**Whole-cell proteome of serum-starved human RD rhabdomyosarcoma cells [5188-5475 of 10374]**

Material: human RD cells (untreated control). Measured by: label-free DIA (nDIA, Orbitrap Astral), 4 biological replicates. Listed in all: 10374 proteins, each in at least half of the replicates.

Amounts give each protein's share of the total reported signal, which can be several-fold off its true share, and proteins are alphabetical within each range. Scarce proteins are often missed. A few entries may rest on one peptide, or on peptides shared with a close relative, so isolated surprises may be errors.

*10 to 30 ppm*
gene	protein name
ACAD8	Isobutyryl-CoA dehydrogenase, mitochondrial
AGTRAP	Type-1 angiotensin II receptor-associated protein
ALG10	Dol-P-Glc:Glc(2)Man(9)GlcNAc(2)-PP-Dol alpha-1,2-glucosyltransferase
AMPD3	AMP deaminase 3
AMZ2	Archaemetzincin-2
ANKRD54	Ankyrin repeat domain-containing protein 54
ANXA3	Annexin A3
APOE	Apolipoprotein E
APTX	Aprataxin
ARID3B	AT-rich interactive domain-containing protein 3B
AS3MT	Arsenite methyltransferase
ASMTL	Probable bifunctional dTTP/UTP pyrophosphatase/methyltransferase protein
ASXL2	Putative Polycomb group protein ASXL2
ATL1	Atlastin-1
ATR	Serine/threonine-protein kinase ATR
AVEN	Cell death regulator Aven
BCAP29	B-cell receptor-associated protein 29
BCL2L12	Bcl-2-like protein 12
BCL7B	B-cell CLL/lymphoma 7 protein family member B
BLTP3A	Bridge-like lipid transfer protein family member 3A
BRD7	Bromodomain-containing protein 7
C14orf119	Uncharacterized protein C14orf119
C2orf69	Mitochondrial protein C2orf69
CACUL1	CDK2-associated and cullin domain-containing protein 1
CADM1	Cell adhesion molecule 1
CCDC117	Coiled-coil domain-containing protein 117
CCDC137	Coiled-coil domain-containing protein 137
CCDC18	Coiled-coil domain-containing protein 18
CCDC185	Coiled-coil domain-containing protein 185
CCDC71L	Coiled-coil domain-containing protein 71L
CCNDBP1	Cyclin-D1-binding protein 1
CCNT1	Cyclin-T1
CCNYL1	Cyclin-Y-like protein 1
CD36	Platelet glycoprotein 4
CD58	Lymphocyte function-associated antigen 3
CDC42EP1	Cdc42 effector protein 1
CDC42SE1	CDC42 small effector protein 1
CDC45	Cell division control protein 45 homolog
CDKN2AIPNL	CDKN2AIP N-terminal-like protein
CENPM	Centromere protein M
CHCHD4	Mitochondrial intermembrane space import and assembly protein 40
CHSY1	Chondroitin sulfate synthase 1
CKAP2	Cytoskeleton-associated protein 2
CLCN3	H(+)/Cl(-) exchange transporter 3
CLCN7	H(+)/Cl(-) exchange transporter 7
COMMD5	COMM domain-containing protein 5
COQ8A	Atypical kinase COQ8A, mitochondrial
CORO2A	Coronin-2A
COX16	Cytochrome c oxidase assembly protein COX16 homolog, mitochondrial
CROCC	Rootletin
CTSS	Cathepsin S
CYHR1	Cysteine and histidine-rich protein 1
DCLK1	Serine/threonine-protein kinase DCLK1
DDX19B	ATP-dependent RNA helicase DDX19B
DESI1	Desumoylating isopeptidase 1
DHX34	Probable ATP-dependent RNA helicase DHX34
DMAC2	Distal membrane-arm assembly complex protein 2
DNAJB2	DnaJ homolog subfamily B member 2
DNTTIP1	Deoxynucleotidyltransferase terminal-interacting protein 1
DOP1B	Protein DOP1B
DPY19L1	Protein C-mannosyl-transferase DPY19L1
DSN1	Kinetochore-associated protein DSN1 homolog
DYM	Dymeclin
ELOVL5	Very long chain fatty acid elongase 5
ELP4	Elongator complex protein 4
EPB41	Protein 4.1
ERF	ETS domain-containing transcription factor ERF
ETFDH	Electron transfer flavoprotein-ubiquinone oxidoreductase, mitochondrial
ETNK1	Ethanolamine kinase 1
EVL	Ena/VASP-like protein
EXD2	Exonuclease 3'-5' domain-containing protein 2
EXTL3	Exostosin-like 3
EYA4	Protein phosphatase EYA4
FAM177A1	Protein FAM177A1
FAM241A	Uncharacterized protein FAM241A
FAR2	Fatty acyl-CoA reductase 2
FARP2	FERM, ARHGEF and pleckstrin domain-containing protein 2
FAT1	Protocadherin Fat 1
FDX1	Adrenodoxin, mitochondrial
FER1L4	Fer-1-like protein 4
FKRP	Ribitol 5-phosphate transferase FKRP
GAS1	Growth arrest-specific protein 1
GBP3	Guanylate-binding protein 3
GCA	Grancalcin
GDAP2	Ganglioside-induced differentiation-associated protein 2
GEMIN8	Gem-associated protein 8
GFRA1	GDNF family receptor alpha-1
GGA3	ADP-ribosylation factor-binding protein GGA3
GGPS1	Geranylgeranyl pyrophosphate synthase
GK	Glycerol kinase
GLDC	Glycine dehydrogenase (decarboxylating), mitochondrial
GNB4	Guanine nucleotide-binding protein subunit beta-4
GON4L	GON-4-like protein
GPALPP1	GPALPP motifs-containing protein 1
GPC3	Glypican-3
GPM6B	Neuronal membrane glycoprotein M6-b
GTF2H5	General transcription factor IIH subunit 5
GTPBP8	GTP-binding protein 8
GUF1	Translation factor GUF1, mitochondrial
H3C15	Histone H3.2
HDAC4	Histone deacetylase 4
HGF	Hepatocyte growth factor
HIC2	Hypermethylated in cancer 2 protein
HMCES	Abasic site processing protein HMCES
IBA57	Iron-sulfur cluster assembly factor IBA57, mitochondrial
IFIH1	Interferon-induced helicase C domain-containing protein 1
IFRD2	Interferon-related developmental regulator 2
IFT27	Intraflagellar transport protein 27 homolog
IFT56	Intraflagellar transport protein 56
IFT74	Intraflagellar transport protein 74 homolog
IL17RA	Interleukin-17 receptor A
ING2	Inhibitor of growth protein 2
INO80	Chromatin-remodeling ATPase INO80
INPP4A	Inositol polyphosphate-4-phosphatase type I A
INSR	Insulin receptor
IVNS1ABP	Influenza virus NS1A-binding protein
KCMF1	E3 ubiquitin-protein ligase KCMF1
KCTD10	BTB/POZ domain-containing adapter for CUL3-mediated RhoA degradation protein 3
KIF21A	Kinesin-like protein KIF21A
KIF3B	Kinesin-like protein KIF3B
KLHDC4	Kelch domain-containing protein 4
KMT2A	Histone-lysine N-methyltransferase 2A
KNSTRN	Small kinetochore-associated protein
KRT10	Keratin, type I cytoskeletal 10
LLGL1	Lethal(2) giant larvae protein homolog 1
LOXL2	Lysyl oxidase homolog 2
LZTS1	Leucine zipper putative tumor suppressor 1
MACO1	Macoilin
MANBA	Beta-mannosidase
MAP3K2	Mitogen-activated protein kinase kinase kinase 2
MAP3K7	Mitogen-activated protein kinase kinase kinase 7
MAP3K7CL	MAP3K7 C-terminal-like protein
MARK3	MAP/microtubule affinity-regulating kinase 3
MBD1	Methyl-CpG-binding domain protein 1
MCL1	Induced myeloid leukemia cell differentiation protein Mcl-1
MECR	Enoyl-[acyl-carrier-protein] reductase, mitochondrial
MED19	Mediator of RNA polymerase II transcription subunit 19
MED29	Mediator of RNA polymerase II transcription subunit 29
MED31	Mediator of RNA polymerase II transcription subunit 31
MICALL1	MICAL-like protein 1
MIDEAS	Mitotic deacetylase-associated SANT domain protein
MLKL	Mixed lineage kinase domain-like protein
MMACHC	Cyanocobalamin reductase / alkylcobalamin dealkylase
MMS22L	Protein MMS22-like
MOCS3	Adenylyltransferase and sulfurtransferase MOCS3
MRM1	rRNA methyltransferase 1, mitochondrial
MRPL32	Large ribosomal subunit protein bL32m
MRPL34	Large ribosomal subunit protein bL34m
MRPL35	Large ribosomal subunit protein bL35m
MRTFB	Myocardin-related transcription factor B
MYO5A	Unconventional myosin-Va
NAB2	NGFI-A-binding protein 2
NAGLU	Alpha-N-acetylglucosaminidase
NANP	N-acylneuraminate-9-phosphatase
NAP1L5	Nucleosome assembly protein 1-like 5
NARF	Nuclear prelamin A recognition factor
NBR1	Next to BRCA1 gene 1 protein
NCOR1	Nuclear receptor corepressor 1
NCS1	Neuronal calcium sensor 1
NDRG2	Protein NDRG2
NEDD1	Protein NEDD1
NEK3	Serine/threonine-protein kinase Nek3
NEPRO	Nucleolus and neural progenitor protein
NF1	Neurofibromin
NF2	Merlin
NIPSNAP3B	Protein NipSnap homolog 3B
NMNAT1	Nicotinamide/nicotinic acid mononucleotide adenylyltransferase 1
NQO2	Ribosyldihydronicotinamide dehydrogenase [quinone]
NR2F6	Nuclear receptor subfamily 2 group F member 6
NSMCE1	Non-structural maintenance of chromosomes element 1 homolog
OMA1	Metalloendopeptidase OMA1, mitochondrial
ORC6	Origin recognition complex subunit 6
OSBPL2	Oxysterol-binding protein-related protein 2
OSBPL5	Oxysterol-binding protein-related protein 5
PANK3	Pantothenate kinase 3
PAPOLG	Poly(A) polymerase gamma
PARP2	Poly [ADP-ribose] polymerase 2
PCCA	Propionyl-CoA carboxylase alpha chain, mitochondrial
PDPK2P	Putative 3-phosphoinositide-dependent protein kinase 2
PDZD8	PDZ domain-containing protein 8
PEX13	Peroxisomal membrane protein PEX13
PHC3	Polyhomeotic-like protein 3
PHF10	PHD finger protein 10
PI4KB	Phosphatidylinositol 4-kinase beta
PIK3R1	Phosphatidylinositol 3-kinase regulatory subunit alpha
PINX1	PIN2/TERF1-interacting telomerase inhibitor 1
PLEKHF2	Pleckstrin homology domain-containing family F member 2
PMS2	Mismatch repair endonuclease PMS2
POLR2J	DNA-directed RNA polymerase II subunit RPB11-a
PPOX	Protoporphyrinogen oxidase
PRKAB2	5'-AMP-activated protein kinase subunit beta-2
PRSS23	Serine protease 23
PRUNE1	Exopolyphosphatase PRUNE1
PTGR2	Prostaglandin reductase 2
PTPN14	Tyrosine-protein phosphatase non-receptor type 14
PXMP4	Peroxisomal membrane protein 4
QRSL1	Glutamyl-tRNA(Gln) amidotransferase subunit A, mitochondrial
QSOX1	Sulfhydryl oxidase 1
RAB11FIP5	Rab11 family-interacting protein 5
RAB43	Ras-related protein Rab-43
RAB4A	Ras-related protein Rab-4A
RALGAPB	Ral GTPase-activating protein subunit beta
RASA2	Ras GTPase-activating protein 2
RASA3	Ras GTPase-activating protein 3
RETREG2	Reticulophagy regulator 2
RNF123	E3 ubiquitin-protein ligase RNF123
RNF181	E3 ubiquitin-protein ligase RNF181
RPUSD3	Mitochondrial mRNA pseudouridine synthase RPUSD3
RUFY2	RUN and FYVE domain-containing protein 2
RUSF1	RUS family member 1
SAMD1	Sterile alpha motif domain-containing protein 1
SAP30	Histone deacetylase complex subunit SAP30
SCYL3	Protein-associating with the carboxyl-terminal domain of ezrin
SELENOH	Selenoprotein H
SELENON	Selenoprotein N
SEPTIN1	Septin-1
SEPTIN5	Septin-5
SETD1A	Histone-lysine N-methyltransferase SETD1A
SETD2	Histone-lysine N-methyltransferase SETD2
SHARPIN	Sharpin
SHPRH	E3 ubiquitin-protein ligase SHPRH
SHROOM2	Protein Shroom2
SIPA1L1	Signal-induced proliferation-associated 1-like protein 1
SKA1	SKA complex subunit 1
SLC25A19	Mitochondrial thiamine pyrophosphate carrier
SLC30A5	Proton-coupled zinc antiporter SLC30A5
SLC37A3	Sugar phosphate exchanger 3
SLC39A10	Zinc transporter ZIP10
SLC9A1	Sodium/hydrogen exchanger 1
SMAD4	Mothers against decapentaplegic homolog 4
SMARCAL1	SWI/SNF-related matrix-associated actin-dependent regulator of chromatin subfamily A-like protein 1
SMG9	Nonsense-mediated mRNA decay factor SMG9
SNCB	Beta-synuclein
SNIP1	Smad nuclear-interacting protein 1
STING1	Stimulator of interferon genes protein
STX3	Syntaxin-3
SUFU	Suppressor of fused homolog
SUMF1	Formylglycine-generating enzyme
TAF4	Transcription initiation factor TFIID subunit 4
TAF7	Transcription initiation factor TFIID subunit 7
TAOK2	Serine/threonine-protein kinase TAO2
TBPL1	TATA box-binding protein-like 1
TCEA3	Transcription elongation factor A protein 3
TCP11L2	T-complex protein 11-like protein 2
TDP2	Tyrosyl-DNA phosphodiesterase 2
TENM3	Teneurin-3
TFDP1	Transcription factor Dp-1
THAP11	THAP domain-containing protein 11
THEM4	Acyl-coenzyme A thioesterase THEM4
TLK1	Serine/threonine-protein kinase tousled-like 1
TMBIM1	Protein lifeguard 3
TMBIM6	Bax inhibitor 1
TMEM135	Transmembrane protein 135
TMEM41A	Transmembrane protein 41A
TMEM70	Transmembrane protein 70, mitochondrial
TMEM9	Proton-transporting V-type ATPase complex assembly regulator TMEM9
TNNC1	Troponin C, slow skeletal and cardiac muscles
TNRC6B	Trinucleotide repeat-containing gene 6B protein
TRABD	TraB domain-containing protein
TRADD	Tumor necrosis factor receptor type 1-associated DEATH domain protein
TRAPPC13	Trafficking protein particle complex subunit 13
TRIL	TLR4 interactor with leucine rich repeats
TRIM11	E3 ubiquitin-protein ligase TRIM11
TRIM24	Transcription intermediary factor 1-alpha
TRIM3	Tripartite motif-containing protein 3
TRIM38	E3 ubiquitin-protein ligase TRIM38
TRIT1	tRNA dimethylallyltransferase
TRMT61B	tRNA (adenine(58)-N(1))-methyltransferase, mitochondrial
TSC1	Hamartin
TSPAN3	Tetraspanin-3
TTC13	Tetratricopeptide repeat protein 13
TTPAL	Alpha-tocopherol transfer protein-like
UBAP2	Ubiquitin-associated protein 2
UQCRH	Cytochrome b-c1 complex subunit 6, mitochondrial
VTI1A	Vesicle transport through interaction with t-SNAREs homolog 1A
WDCP	WD repeat and coiled-coil-containing protein
WDR37	WD repeat-containing protein 37
WDR41	WD repeat-containing protein 41
WDR73	Integrator complex assembly factor WDR73
WRAP53	Telomerase Cajal body protein 1
WWP1	NEDD4-like E3 ubiquitin-protein ligase WWP1
ZDHHC5	Palmitoyltransferase ZDHHC5
ZFP91	E3 ubiquitin-protein ligase ZFP91
ZFYVE1	Zinc finger FYVE domain-containing protein 1
ZFYVE16	Zinc finger FYVE domain-containing protein 16
ZNF280C	Zinc finger protein 280C
ZNRF2	E3 ubiquitin-protein ligase ZNRF2
ZZEF1	Zinc finger ZZ-type and EF-hand domain-containing protein 1